# Proteome of phosphate-starved Arabidopsis thaliana seedling shoots (1 to 284 of 6254)

Arabidopsis thaliana seedlings were grown for 5 days on medium with only 20 µM phosphate, a level low enough to trigger the phosphate starvation response, and were then kept in that medium for a further hour before shoots were harvested. Phosphate starvation switches on phosphate transporters and phosphatases and replaces membrane phospholipids with galactolipids and sulfolipids.

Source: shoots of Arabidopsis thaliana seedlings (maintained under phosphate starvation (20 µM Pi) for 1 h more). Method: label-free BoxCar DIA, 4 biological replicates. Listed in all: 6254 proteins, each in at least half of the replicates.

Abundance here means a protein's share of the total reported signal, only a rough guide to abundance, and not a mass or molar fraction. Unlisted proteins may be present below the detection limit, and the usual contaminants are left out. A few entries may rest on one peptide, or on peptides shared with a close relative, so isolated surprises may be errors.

Gene,Description,Abundance (%)
RBCS-3B/RBCS-2B,"Ribulose bisphosphate carboxylase small subunit 3B, chloroplastic",7.3
rbcL,Ribulose bisphosphate carboxylase large chain,4.4
ARGAH2,"Arginase 2, chloroplastic/mitochondrial",2.4
ESM1,GDSL esterase/lipase ESM1,2.2
AT2G34430.1,,1.7
FBA1,"Fructose-bisphosphate aldolase 1, chloroplastic",1.6
At1g56190,"Phosphoglycerate kinase 2, chloroplastic",1.2
RBCS-1A,"Ribulose bisphosphate carboxylase small subunit 1A, chloroplastic",0.9
At1g07920,Elongation factor 1-alpha,0.89
psaA,Photosystem I P700 chlorophyll a apoprotein A1,0.8
AOC2,"Allene oxide cyclase 2, chloroplastic",0.72
TIM,"Triosephosphate isomerase, chloroplastic",0.66
psaB,Photosystem I P700 chlorophyll a apoprotein A2,0.65
BAM5,Beta-amylase 5,0.64
psbC,Photosystem II CP43 reaction center protein,0.58
At3g54400,Peptidase A1 domain-containing protein,0.56
MS1,5-methyltetrahydropteroyltriglutamate--homocysteine methyltransferase 1,0.55
PGDH1,"D-3-phosphoglycerate dehydrogenase 1, chloroplastic",0.51
AT1G15820.1,,0.49
GLN2,"Glutamine synthetase, chloroplastic/mitochondrial",0.48
GAPC2,"Glyceraldehyde-3-phosphate dehydrogenase GAPC2, cytosolic",0.48
ANN1,Annexin D1,0.47
LTP5,Non-specific lipid-transfer protein 5,0.47
PSAD2,"Photosystem I reaction center subunit II-2, chloroplastic",0.47
PSAK,"Photosystem I reaction center subunit psaK, chloroplastic",0.45
AAC2,"ADP,ATP carrier protein 2, mitochondrial",0.45
BCA1,"Beta carbonic anhydrase 1, chloroplastic",0.45
PSBO2,"Oxygen-evolving enhancer protein 1-2, chloroplastic",0.44
psbD,Photosystem II D2 protein,0.43
At1g04040,At1g04040/F21M11_2,0.43
HIR3,Hypersensitive-induced response protein 3,0.42
AAC1,"ADP,ATP carrier protein 1, mitochondrial",0.41
GDH2,Glutamate dehydrogenase 2,0.39
NIT1,Nitrilase 1,0.33
BGLU23,Beta-glucosidase 23,0.33
TKL-1,"Transketolase-1, chloroplastic",0.33
LHCB4.1,"Chlorophyll a-b binding protein CP29.1, chloroplastic",0.32
GAPA2,"Glyceraldehyde-3-phosphate dehydrogenase GAPA2, chloroplastic",0.31
GSTF10,Glutathione S-transferase F10,0.29
ENO2,Bifunctional enolase 2/transcriptional activator,0.29
PSBS,"Photosystem II 22 kDa protein, chloroplastic",0.29
BGLU21,Beta-glucosidase 21,0.28
TGG1,Myrosinase 1,0.28
PSBP1,"Oxygen-evolving enhancer protein 2-1, chloroplastic",0.28
BGLU18,Beta-D-glucopyranosyl abscisate beta-glucosidase,0.27
MDH1,"Malate dehydrogenase 1, cytoplasmic",0.27
CAT3,Catalase-3,0.27
GSTF3,Glutathione S-transferase F3,0.27
BCA2,"Beta carbonic anhydrase 2, chloroplastic",0.26
RCA,"Ribulose bisphosphate carboxylase/oxygenase activase, chloroplastic",0.26
atpB,"ATP synthase subunit beta, chloroplastic",0.25
PRXIIE,"Peroxiredoxin-2E, chloroplastic",0.24
At1g78850,EP1-like glycoprotein 3,0.23
HEL,Hevein-like preproprotein,0.23
AT5G57960.1,,0.23
APX1,"L-ascorbate peroxidase 1, cytosolic",0.22
GAPA1,"Glyceraldehyde-3-phosphate dehydrogenase GAPA1, chloroplastic",0.22
GSTF9,Glutathione S-transferase F9,0.22
VHA-A,V-type proton ATPase catalytic subunit A,0.22
PGK1,"Phosphoglycerate kinase 1, chloroplastic",0.22
HSP70-6,"Heat shock 70 kDa protein 6, chloroplastic",0.22
GLL23,Inactive GDSL esterase/lipase-like protein 23,0.22
GLU1,"Ferredoxin-dependent glutamate synthase 1, chloroplastic/mitochondrial",0.22
CPN60B1,"Chaperonin 60 subunit beta 1, chloroplastic",0.21
GLO2,Glycolate oxidase 2,0.21
TIP2-1,Aquaporin TIP2-1,0.21
GSTU19,Glutathione S-transferase U19,0.2
AT5G58630.1,,0.2
At2g21870,"Probable ATP synthase 24 kDa subunit, mitochondrial",0.2
ALDH11A3,NADP-dependent glyceraldehyde-3-phosphate dehydrogenase,0.2
RPS9B,Small ribosomal subunit protein uS4z,0.19
PSAF,"Photosystem I reaction center subunit III, chloroplastic",0.19
EIF4A1,Eukaryotic initiation factor 4A-1,0.19
GAPB,"Glyceraldehyde-3-phosphate dehydrogenase GAPB, chloroplastic",0.18
LHCB1.3,"Chlorophyll a-b binding protein 1, chloroplastic",0.18
RBCS-1B,"Ribulose bisphosphate carboxylase small subunit 1B, chloroplastic",0.18
RBG8,Glycine-rich RNA-binding protein 8,0.18
ACO2,1-aminocyclopropane-1-carboxylate oxidase 2,0.18
PME3,Pectinesterase/pectinesterase inhibitor 3,0.18
PSBQ1,"Oxygen-evolving enhancer protein 3-1, chloroplastic",0.18
At1g78830,EP1-like glycoprotein 2,0.17
PER34,Peroxidase 34,0.17
TIP1-2,Aquaporin TIP1-2,0.17
At1g24360,"3-oxoacyl-[acyl-carrier-protein] reductase, chloroplastic",0.17
NDPK3,"Nucleoside diphosphate kinase III, chloroplastic/mitochondrial",0.17
TGG2,Myrosinase 2,0.16
At5g11420,BIIDXI-like protein At5g11420,0.16
PSAL,"Photosystem I reaction center subunit XI, chloroplastic",0.16
ALAAT1,"Alanine aminotransferase 1, mitochondrial",0.16
ATTI2,Defensin-like protein 193,0.15
GSTF6,Glutathione S-transferase F6,0.15
STR9,"Rhodanese-like domain-containing protein 9, chloroplastic",0.15
CTIMC,"Triosephosphate isomerase, cytosolic",0.15
RPL9B,Large ribosomal subunit protein uL6z/uL6y,0.15
At1g09310,T31J12.3 protein,0.15
psbE,Cytochrome b559 subunit alpha,0.15
At4g20830,Berberine bridge enzyme-like 19,0.15
RALF23/RALFL33,Rapid alkalinization factor 23,0.15
LOS1,Elongation factor 2,0.14
At5g10160,3-hydroxyacyl-[acyl-carrier-protein] dehydratase,0.14
PPC3,Phosphoenolpyruvate carboxylase 3,0.14
FBA8,"Fructose-bisphosphate aldolase 8, cytosolic",0.14
NSP1,Thiohydroximate-O-sulfate sulfur/sulfate-lyase (nitrile-forming) NSP1,0.14
BGLU44,Beta-glucosidase 44,0.14
CYP20-3,"Peptidyl-prolyl cis-trans isomerase CYP20-3, chloroplastic",0.14
ATPA,"ATP synthase subunit alpha, mitochondrial",0.14
ATPC1,"ATP synthase gamma chain 1, chloroplastic",0.13
MDAR5,"Monodehydroascorbate reductase, chloroplastic/mitochondrial",0.13
METK4,S-adenosylmethionine synthase 4,0.13
At1g73110,"Ribulose bisphosphate carboxylase/oxygenase activase, chloroplastic",0.13
TCTP1,Translationally-controlled tumor protein 1,0.13
MLP423,MLP-like protein 423,0.13
JAL34,Jacalin-related lectin 34,0.13
PLAT2,PLAT domain-containing protein 2,0.12
PRXQ,"Peroxiredoxin Q, chloroplastic",0.12
XYL1,Alpha-xylosidase 1,0.12
GLL22,GDSL esterase/lipase 22,0.12
MPPbeta,"Probable mitochondrial-processing peptidase subunit beta, mitochondrial",0.12
LHCB4.2,"Chlorophyll a-b binding protein CP29.2, chloroplastic",0.12
GLX1,Lactoylglutathione lyase GLX1,0.12
MPT3,"Mitochondrial phosphate carrier protein 3, mitochondrial",0.12
MET1,"Protein MET1, chloroplastic",0.11
TUBB9,Tubulin beta-9 chain,0.11
RPS19B,Small ribosomal subunit protein eS19y,0.11
PGK3,"Phosphoglycerate kinase 3, cytosolic",0.11
CYP18-4,Peptidyl-prolyl cis-trans isomerase CYP18-4,0.11
AOC1,"Allene oxide cyclase 1, chloroplastic",0.11
LTP1,Non-specific lipid-transfer protein 1,0.11
THF1,"Protein THYLAKOID FORMATION 1, chloroplastic",0.11
CSP41B,"Chloroplast stem-loop binding protein of 41 kDa b, chloroplastic",0.11
DIT1,"Dicarboxylate transporter 1, chloroplastic",0.11
PUMP1,Mitochondrial uncoupling protein 1,0.11
RPS4B,Small ribosomal subunit protein eS4y,0.11
FBA3,"Fructose-bisphosphate aldolase 3, chloroplastic",0.11
PSAN,"Photosystem I reaction center subunit N, chloroplastic",0.11
ACT8,Actin-8,0.11
RRF,"Ribosome-recycling factor, chloroplastic",0.1
RPS13A,Small ribosomal subunit protein uS15z,0.1
At4g33720,Pathogenesis-related protein 1,0.1
VTC4,Inositol-phosphate phosphatase,0.1
RPS6B,Small ribosomal subunit protein eS6y,0.1
NDK1,Nucleoside diphosphate kinase 1,0.1
RPS26B,Small ribosomal subunit protein eS26z,0.1
CYP19-2,Peptidyl-prolyl cis-trans isomerase CYP19-2,0.1
SIR,"Assimilatory sulfite reductase (ferredoxin), chloroplastic",0.1
At4g23670,Bet v I/Major latex protein domain-containing protein,0.1
ADH1,Alcohol dehydrogenase class-P,0.099
PME32,Probable pectinesterase/pectinesterase inhibitor 32,0.097
CPN20,"20 kDa chaperonin, chloroplastic",0.097
VHA-B3,V-type proton ATPase subunit B3,0.097
At1g04820,Tubulin alpha-2/alpha-4 chain,0.096
BAS1,"2-Cys peroxiredoxin BAS1, chloroplastic",0.096
PSAT1,"Phosphoserine aminotransferase 1, chloroplastic",0.095
GRF4,14-3-3-like protein GF14 phi,0.095
At3g09210,(thale cress) hypothetical protein,0.094
GSTU20,Glutathione S-transferase U20,0.094
PER12,Peroxidase 12,0.093
GER3,Germin-like protein subfamily 3 member 3,0.093
HSP70-1,Heat shock 70 kDa protein 1,0.093
CRA1,12S seed storage protein CRA1,0.092
RPP13L4,Disease resistance RPP13-like protein 4,0.091
OSM34,Osmotin-like protein OSM34,0.091
PAP3,"Probable plastid-lipid-associated protein 3, chloroplastic",0.09
ML3,MD-2-related lipid-recognition protein 3,0.088
DSP4,"Phosphoglucan phosphatase DSP4, chloroplastic",0.088
FTSH8,"ATP-dependent zinc metalloprotease FTSH 8, chloroplastic",0.088
LHCB5,"Chlorophyll a-b binding protein CP26, chloroplastic",0.088
TUBB8,Tubulin beta-8 chain,0.087
TL29,"Thylakoid lumenal 29 kDa protein, chloroplastic",0.087
At1g29880,"Glycine--tRNA ligase, mitochondrial 1",0.087
LHCB2.2,"Chlorophyll a-b binding protein 2.2, chloroplastic",0.087
RPL7AA,Large ribosomal subunit protein eL8z,0.086
At5g08670/At5g08680/At5g08690,"ATP synthase subunit beta-1, mitochondrial",0.085
At5g26280,AT5g26280/T19G15_130,0.085
At5g07030,Peptidase A1 domain-containing protein,0.085
RAN1,GTP-binding nuclear protein Ran-1,0.085
BIP1,Heat shock 70 kDa protein BIP1,0.085
SHM5,Serine hydroxymethyltransferase 5,0.084
At3g13930,"Dihydrolipoyllysine-residue acetyltransferase component 2 of pyruvate dehydrogenase complex, mitochondrial",0.084
RPS5A,Small ribosomal subunit protein uS7z,0.084
GDCST,"Aminomethyltransferase, mitochondrial",0.083
MLP328,MLP-like protein 328,0.081
CDSP32,"Thioredoxin-like protein CDSP32, chloroplastic",0.08
AT1G03230.1,,0.08
MOD1,"Enoyl-[acyl-carrier-protein] reductase [NADH], chloroplastic",0.079
CRT1,Calreticulin-1,0.079
LFNR2,"Ferredoxin--NADP reductase, leaf isozyme 2, chloroplastic",0.079
At1g41830,AT1G41830 protein,0.078
THFS,Formate--tetrahydrofolate ligase,0.078
GSTF2,Glutathione S-transferase F2,0.077
HPCA1,Leucine-rich repeat receptor protein kinase HPCA1,0.076
PDIL1-2,Protein disulfide isomerase-like 1-2,0.076
NADP-ME3,NADP-dependent malic enzyme 3,0.076
RGP1,UDP-arabinopyranose mutase 1,0.075
XTH4,Xyloglucan endotransglucosylase/hydrolase protein 4,0.075
CHI-B,Basic endochitinase B,0.075
AT5G08050.1,,0.075
At1g33590,Leucine-rich repeat (LRR) family protein,0.075
At4g26910,"Dihydrolipoyllysine-residue succinyltransferase component of 2-oxoglutarate dehydrogenase complex 2, mitochondrial",0.075
PGMP,"Phosphoglucomutase, chloroplastic",0.075
RPS16A,Small ribosomal subunit protein uS9z,0.075
NIR1,"Ferredoxin--nitrite reductase, chloroplastic",0.075
AT3G52500.1,,0.075
ADH2,Alcohol dehydrogenase class-3,0.074
ELF5A-2,Eukaryotic translation initiation factor 5A-2,0.074
ACO1,Aconitate hydratase 1,0.074
RPS10C,Small ribosomal subunit protein eS10x,0.074
GASA14,Gibberellin-regulated protein 14,0.073
AVP1,Pyrophosphate-energized vacuolar membrane proton pump 1,0.073
At4g15610,CASP-like protein 1D1,0.073
At4g34450,Coatomer subunit gamma,0.072
CYP74A,"Allene oxide synthase, chloroplastic",0.072
PLAT1,PLAT domain-containing protein 1,0.071
At5g47360,Pentatricopeptide repeat-containing protein At5g47360,0.071
FBA6,"Fructose-bisphosphate aldolase 6, cytosolic",0.07
CAC2,"Biotin carboxylase, chloroplastic",0.07
At2g21250,NAD(P)-linked oxidoreductase superfamily protein,0.07
VSR3,Vacuolar-sorting receptor 3,0.069
HSP70-10,"Heat shock 70 kDa protein 10, mitochondrial",0.069
TSN1,Ribonuclease TUDOR 1,0.069
RPS24A,Small ribosomal subunit protein eS24z,0.069
NMT2,Phosphoethanolamine N-methyltransferase 2,0.068
PHT1-1/PHT1-2,Inorganic phosphate transporter 1-1,0.068
NAI2,TSA1-like protein,0.068
RPS18A,Small ribosomal subunit protein uS13z/uS13y/uS13x,0.068
VHA-C,V-type proton ATPase subunit C,0.068
DHAR1,"Glutathione S-transferase DHAR1, mitochondrial",0.068
At5g56260,Putative 4-hydroxy-4-methyl-2-oxoglutarate aldolase 3,0.067
OEP163,"Outer envelope pore protein 16-3, chloroplastic/mitochondrial",0.067
DAP,"LL-diaminopimelate aminotransferase, chloroplastic",0.067
RPS16B,Small ribosomal subunit protein uS9y,0.067
GRF10,14-3-3-like protein GF14 epsilon,0.067
At1g54780,"UPF0603 protein At1g54780, chloroplastic",0.066
SAM1,S-adenosylmethionine synthase 1,0.066
HACL,2-hydroxyacyl-CoA lyase,0.066
At1g71910,At1g71910,0.066
RPL18AB,Large ribosomal subunit protein eL20y,0.064
PGM2,"Probable 2,3-bisphosphoglycerate-independent phosphoglycerate mutase 2",0.064
ASP5,"Aspartate aminotransferase, chloroplastic",0.064
RPS8A,Small ribosomal subunit protein eS8z,0.064
AATP2,"ADP,ATP carrier protein 2, chloroplastic",0.063
At2g18690,Transmembrane protein,0.063
DTC,Mitochondrial dicarboxylate/tricarboxylate transporter DTC,0.063
MFP2,Peroxisomal fatty acid beta-oxidation multifunctional protein MFP2,0.063
MED17,Mediator of RNA polymerase II transcription subunit 17,0.062
CPN60,"Chaperonin CPN60, mitochondrial",0.062
At1g76160,"Pectinesterase, putative",0.062
IIL1,"3-isopropylmalate dehydratase large subunit, chloroplastic",0.062
HSP90-7,Endoplasmin homolog,0.062
RFNR1,"Ferredoxin--NADP reductase, root isozyme 1, chloroplastic",0.061
PDIL2-1,Protein disulfide-isomerase like 2-1,0.061
PER32,Peroxidase 32,0.061
ANN4,Annexin D4,0.061
At1g70730,"Probable phosphoglucomutase, cytoplasmic 2",0.061
NADP-ME2,NADP-dependent malic enzyme 2,0.061
At3g55410,"2-oxoglutarate dehydrogenase, E1 subunit-like protein",0.061
RPS27A/RPS27B,Small ribosomal subunit protein eS27z,0.061
AHA1,"ATPase 1, plasma membrane-type",0.06
DOX1,Alpha-dioxygenase 1,0.06
KAB1,Probable voltage-gated potassium channel subunit beta,0.06
JAL33,Jacalin-related lectin 33,0.06
VDAC1,Mitochondrial outer membrane protein porin 1,0.059
PER69,Peroxidase 69,0.059
At2g36885,Expressed protein,0.059
RABA1C,Ras-related protein RABA1c,0.058
GSA2,"Glutamate-1-semialdehyde 2,1-aminomutase 2, chloroplastic",0.058
CFBP1,"Fructose-1,6-bisphosphatase 1, chloroplastic",0.058
AGP31,Non-classical arabinogalactan protein 31,0.057
At3g47520,"Malate dehydrogenase, chloroplastic",0.057
RPS30A,Small ribosomal subunit protein eS30z/eS30y/eS30x,0.057
RPS3A,Small ribosomal subunit protein uS3z,0.057
PME18,Pectinesterase/pectinesterase inhibitor 18,0.057
At3g51140,DnaJ (DUF3353),0.057
GGP1,Gamma-glutamyl peptidase 1,0.057
At4g19880,Uncharacterized protein At4g19880,0.056
NDPK2,"Nucleoside diphosphate kinase II, chloroplastic",0.056
CP33,"RNA-binding protein CP33, chloroplastic",0.055
At3g11710,"Lysine--tRNA ligase, cytoplasmic",0.055
CORI3,Cystine lyase CORI3,0.055
UGP1,UTP--glucose-1-phosphate uridylyltransferase 1,0.055
ALDH2B4,"Aldehyde dehydrogenase family 2 member B4, mitochondrial",0.055
At5g11200,RNA helicase,0.055
ALDH7B4,Aldehyde dehydrogenase family 7 member B4,0.054
BCAT3,"Branched-chain-amino-acid aminotransferase 3, chloroplastic",0.054

Rubisco subunits lead the list, followed by Calvin cycle enzymes such as aldolase, phosphoglycerate kinase and transketolase, and by core photosystem I and II proteins, as expected for green tissue. Defence-related glycosidases, including myrosinase TGG1 and several beta-glucosidases, are also prominent.